Pgm3 Phosphoacetylglucosamine mutase in Mus musculus (entries 1 to 180 of 360)

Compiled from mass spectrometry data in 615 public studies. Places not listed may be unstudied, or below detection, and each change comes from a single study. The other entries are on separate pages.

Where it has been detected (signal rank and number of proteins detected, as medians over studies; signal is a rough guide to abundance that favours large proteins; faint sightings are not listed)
nucleus pulposus: rank 360 of 4300 (1 study)
Paneth cells (Mus musculus with Salmonella enterica): rank 390 of 4600 (1 study)
Paneth cells: rank 420 of 4600 (1 study)
pancreatic beta cells: rank 330 of 2700 (2 studies, 240 to 410)
alveolar type 2 cells: rank 440 of 3700 (1 study)
lens fiber cells: rank 410 of 2300 (1 study)
proximal colon: rank 720 of 5900 (1 study)
pancreatic islets: rank 710 of 5700 (6 studies, 340 to 1600)
distal colon: rank 780 of 6000 (1 study)
lung fibroblasts: rank 890 of 7100 (1 study)
embryo head: rank 910 of 7400 (1 study)
sublingual gland: rank 660 of 3900 (1 study)
cortical astrocytes: rank 950 of 6500 (1 study)
pancreas: rank 1000 of 7000 (3 studies, 470 to 1200)
ileum: rank 1000 of 6100 (1 study)
thalamus: rank 1200 of 8800 (1 study)
naive CD4+ T cells: rank 870 of 4200 (2 studies, 720 to 1000)
spermatocytes: rank 1100 of 7000 (1 study)
submandibular gland: rank 840 of 3900 (1 study)
testis: rank 1000 of 5500 (8 studies, middle half 860 to 1200)
pluripotent stem cells: rank 1200 of 7000 (1 study)
small intestine: rank 1200 of 6000 (2 studies, 900 to 1500)
spinal cord stem cell cultures: rank 1100 of 4900 (1 study)
pericytes: rank 1100 of 5000 (1 study)
colon: rank 930 of 3300 (12 studies, middle half 760 to 1100)
tenocytes: rank 1300 of 6200 (1 study)
colon secretory progenitor cells: rank 550 of 1100 (1 study)
kidney: rank 1200 of 5100 (26 studies, middle half 910 to 1400)
prostate: rank 930 of 3100 (2 studies, 830 to 1000)
sciatic nerve: rank 1300 of 5500 (6 studies, 1100 to 3000)
Th2 cells: rank 1400 of 7200 (2 studies, 1400 to 1500)
MH22a cells: rank 1400 of 6300 (1 study)
skin fibroblasts: rank 1300 of 5400 (1 study)
cortical neurons (Mus musculus with West Nile virus): rank 1200 of 4800 (1 study)
CGR8 cells: rank 1400 of 6000 (1 study)
posterior presomitic mesoderm: rank 1600 of 7400 (1 study)
thoracic aorta: rank 1600 of 7900 (1 study)
large intestine: rank 1600 of 7300 (1 study)
N9 microglia: rank 1500 of 6300 (1 study)
cecum: rank 1200 of 4200 (1 study)
neocortex: rank 1400 of 5100 (1 study)
right atrium: rank 1400 of 5500 (2 studies, 1300 to 1500)
jejunum: rank 1400 of 5400 (3 studies, 1200 to 1500)
peripheral nerve: rank 1000 of 2900 (1 study)
neural retina: rank 1500 of 6200 (2 studies)
gastruloids: rank 1400 of 5000 (1 study)
pancreatic epithelial cells: rank 1400 of 5400 (1 study)
left atrium: rank 1400 of 5300 (2 studies, 1400 to 1500)
urine: rank 880 of 2000 (1 study)
neural progenitor cells: rank 1400 of 4600 (2 studies, 1100 to 1700)
spinal cord macrophages: rank 1800 of 8400 (1 study)
subcutaneous adipose tissue: rank 1900 of 8700 (1 study)
colon absorptive progenitor cells: rank 820 of 1600 (1 study)
bone marrow inflammatory monocytes: rank 1700 of 6700 (1 study)
head: rank 1600 of 5800 (1 study)
anterior presomitic mesoderm: rank 1800 of 7500 (1 study)
liver: rank 1400 of 4800 (83 studies, middle half 1200 to 1800)
nucleus accumbens: rank 1500 of 5400 (1 study)
calvarial osteoblasts: rank 1500 of 4800 (1 study)
colonic mucus: rank 820 of 1500 (1 study)
podocytes: rank 1600 of 5500 (2 studies, 1400 to 1800)
B16-F10 cells: rank 1800 of 7400 (1 study)
intestine: rank 1700 of 6000 (4 studies, 580 to 2100)
forebrain: rank 1900 of 7600 (1 study)
intestinal epithelial cells: rank 1900 of 7300 (1 study)
intestinal organoids: rank 1600 of 5300 (2 studies, 1400 to 1800)
lacrimal gland: rank 830 of 1500 (1 study)
peritoneal mast cells: rank 1500 of 4700 (1 study)
colon crypt stem cells: rank 880 of 1600 (1 study)
paw skin: rank 1800 of 6900 (2 studies, 1600 to 2100)
lung: rank 1700 of 6300 (15 studies, middle half 1600 to 2100)
visceral adipose tissue: rank 2100 of 8700 (1 study)
colon epithelial cells: rank 1500 of 4700 (5 studies, 970 to 2600)
blastocyst: rank 1500 of 4400 (3 studies, 800 to 2700)
mini-oocytes: rank 1700 of 6000 (1 study)
cardiac endothelial cells: rank 1000 of 2100 (1 study)
reprogrammed hepatocytes: rank 1400 of 3800 (1 study)
heart left ventricle: rank 1600 of 5000 (3 studies, 1200 to 2400)
hepatocytes: rank 1900 of 6600 (3 studies, 1100 to 4200)
embryonic cerebral cortex: rank 1800 of 6200 (2 studies, 1600 to 2100)
somites: rank 2000 of 7500 (1 study)
AML cells: rank 1800 of 5600 (1 study)
lens: rank 1300 of 3100 (2 studies, 1200 to 1400)
neural stem cells: rank 1400 of 3700 (4 studies, 980 to 3100)
embryonic fibroblasts: rank 1900 of 5900 (22 studies, middle half 1400 to 2300)
preosteoclasts: rank 1800 of 5600 (1 study)
cortical neurons: rank 1800 of 5500 (7 studies, 1100 to 2400)
blood progenitor cells: rank 2200 of 8300 (1 study)
ovary: rank 2100 of 6900 (2 studies, 2000 to 2200)
microglia: rank 1900 of 6100 (8 studies, middle half 1500 to 2300)
cerebral cortex: rank 1900 of 5600 (12 studies, middle half 1300 to 2600)
NSC-34 cells: rank 2000 of 6300 (1 study)
sperm: rank 1600 of 4200 (3 studies, 1500 to 2400)
retina: rank 1700 of 4400 (13 studies, middle half 1200 to 2200)
cultured microglia: rank 2100 of 7000 (1 study)
spermatogonia: rank 2000 of 5900 (2 studies, 1800 to 2200)
B cells: rank 2000 of 6000 (3 studies, 1400 to 2200)
astrocytes: rank 2100 of 6800 (2 studies, 2000 to 2200)
intestinal crypts: rank 1600 of 3800 (2 studies, 1100 to 2000)
prefrontal cortex: rank 1900 of 5600 (4 studies, 1400 to 2100)
blood basophils: rank 1600 of 3700 (1 study)
rectus femoris muscle: rank 1300 of 2700 (1 study)
colon enterocytes: rank 1000 of 1500 (1 study)
IMG microglial cells: rank 2300 of 7700 (2 studies, 2200 to 2300)
small cell lung cancer cells: rank 2000 of 5700 (1 study)
brain: rank 1900 of 5200 (38 studies, middle half 1600 to 2200)
synovial fluid: rank 1200 of 2000 (1 study)
cerebellum: rank 1800 of 4500 (10 studies, middle half 1500 to 2300)
olfactory bulb: rank 1600 of 3600 (3 studies, 1400 to 1700)
bone marrow monocytes: rank 1700 of 4100 (1 study)
cortical thymic epithelial cells: rank 1400 of 2900 (1 study)
type II pneumocytes: rank 1100 of 1600 (1 study)
activated CD4+ T cells: rank 1800 of 4600 (2 studies, 1500 to 2100)
osteoclasts: rank 1600 of 3400 (1 study)
aorta: rank 1800 of 4600 (2 studies, 1500 to 2200)
peritoneal macrophages: rank 2200 of 6800 (1 study)
gonadal adipose tissue: rank 2200 of 6400 (1 study)
cytotoxic T cells: rank 2200 of 6600 (5 studies, 2000 to 2800)
brainstem: rank 1900 of 5000 (2 studies, 1800 to 2000)
spinal cord neural stem cells: rank 2000 of 5400 (1 study)
glomerulus: rank 2100 of 6100 (3 studies, 2100 to 2600)
round spermatids: rank 2100 of 6100 (2 studies)
MIN6 cells: rank 2100 of 5600 (2 studies, 1000 to 3100)
embryo: rank 2000 of 5400 (2 studies, 1500 to 2600)
marginal zone B cells: rank 1900 of 4900 (1 study)
splenic marginal zone B cells: rank 1900 of 4900 (1 study)
subcutaneous white adipose tissue: rank 2200 of 6100 (3 studies, 1700 to 2400)
soleus muscle: rank 1900 of 4800 (5 studies, 1300 to 2700)
spinal cord: rank 1600 of 3300 (5 studies, 1300 to 2200)
thymus: rank 2500 of 7800 (3 studies, 1600 to 2600)
BV-2 cells: rank 2500 of 8100 (1 study)
striatum: rank 2100 of 5700 (7 studies, 1500 to 2600)
retinal progenitor cells: rank 1900 of 4700 (1 study)
tibialis anterior muscle: rank 1200 of 1900 (1 study)
muscle stem cells: rank 2200 of 5900 (2 studies, 1800 to 2500)
iKras PDAC cells: rank 2000 of 5100 (1 study)
spleen T cells: rank 1600 of 3300 (1 study)
fibroblasts: rank 2300 of 6400 (2 studies, 1400 to 3100)
T cells: rank 2200 of 6100 (3 studies, 1800 to 2700)
stomach: rank 2500 of 7700 (3 studies, 2000 to 2600)
neuroblastoma tumor: rank 2600 of 8200 (2 studies, 1800 to 3300)
glomeruli: rank 2800 of 9700 (1 study)
cerebrospinal fluid: rank 1300 of 2200 (3 studies, 1100 to 1500)
muscle: rank 1700 of 3500 (2 studies, 1200 to 2200)
cortico-hippocampal neurons: rank 1800 of 3800 (1 study)
activated B cells: rank 2600 of 7800 (2 studies, 2200 to 2900)
CD8+ T cells: rank 2400 of 6800 (10 studies, middle half 2200 to 2900)
embryonic stem cells: rank 2100 of 5000 (23 studies, middle half 1300 to 2400)
diaphragm: rank 2300 of 6100 (1 study)
spleen: rank 2400 of 6600 (11 studies, middle half 1800 to 2600)
primary hepatocytes: rank 2100 of 4900 (2 studies, 1500 to 2600)
corpus callosum: rank 2100 of 5100 (2 studies, 1900 to 2300)
reticulocytes: rank 1300 of 2000 (1 study)
primary myoblasts: rank 2300 of 6000 (1 study)
mast cells: rank 2400 of 6600 (1 study)
lung tumor: rank 2100 of 5000 (2 studies, 1800 to 2400)
spleen B cells: rank 2300 of 5900 (2 studies)
naive CD8+ T cells: rank 2100 of 4700 (2 studies, 1900 to 2200)
cortex: rank 1900 of 4200 (3 studies, 1600 to 2000)
primary neurons: rank 2900 of 9200 (1 study)
right ventricle: rank 2100 of 4900 (3 studies, 2000 to 2400)
left ventricle: rank 2100 of 4800 (5 studies, 1700 to 3100)
lineage-negative bone marrow cells: rank 1900 of 4000 (1 study)
tendon: rank 1800 of 3600 (1 study)
hippocampus: rank 2000 of 4500 (36 studies, middle half 1800 to 2400)
adipose tissue: rank 2500 of 6500 (1 study)
peritoneal exudate cells: rank 2100 of 4700 (1 study)
gastrocnemius muscle: rank 1800 of 3400 (5 studies, 990 to 2500)
γδT17 cells: rank 2400 of 6100 (1 study)
lung adenocarcinoma cells: rank 2300 of 5500 (1 study)
brain endothelial cells: rank 2300 of 5500 (3 studies, 2100 to 2800)
hypothalamus: rank 2400 of 6000 (7 studies, 1200 to 3800)
bone marrow: rank 2700 of 7600 (2 studies, 2200 to 3200)
midbrain: rank 2200 of 5100 (1 study)
AML12 cells: rank 2000 of 4100 (3 studies, 1200 to 2000)
Hepa 1-6 cells: rank 2400 of 6100 (2 studies, 2200 to 2700)
alveolar macrophages: rank 2000 of 4000 (1 study)
bone marrow neutrophils: rank 2000 of 4200 (1 study)
lung neutrophils: rank 2000 of 4000 (2 studies, 1900 to 2100)
bone marrow-derived macrophages: rank 2500 of 6100 (9 studies, middle half 2300 to 2600)